Eukaryotic peptide chain release factor subunit 1 (PF3D7_0212300) in Plasmodium falciparum [O96203]

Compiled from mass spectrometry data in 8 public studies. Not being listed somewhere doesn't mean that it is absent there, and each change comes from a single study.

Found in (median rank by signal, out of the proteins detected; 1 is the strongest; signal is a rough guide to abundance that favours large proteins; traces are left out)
- asexual blood stage (Plasmodium falciparum with Homo sapiens) [no. 370 of 5900 (1 study)]
- cultured cells [no. 470 of 3500 (3 studies, 240 to 690)]
- stage V gametocytes [no. 590 of 2300 (1 study)]
- gametocytes [no. 820 of 4300 (1 study)]
- cultured cells (Plasmodium falciparum with Homo sapiens) [no. 750 of 2500 (1 study)]

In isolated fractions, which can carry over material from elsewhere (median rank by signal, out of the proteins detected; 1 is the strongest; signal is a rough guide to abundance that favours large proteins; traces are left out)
- gametocytes, 25-35% sucrose fraction [no. 260 of 1600 (1 study)]

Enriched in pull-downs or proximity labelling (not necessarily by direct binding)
- PfAP2-P-3HA pull-down vs control pull-down [anti-HA immunoprecipitates from Plasmodium falciparum DiCre clone II3 parasites in human erythrocytes at 16 h post-invasion]: 2.1-fold (n=3)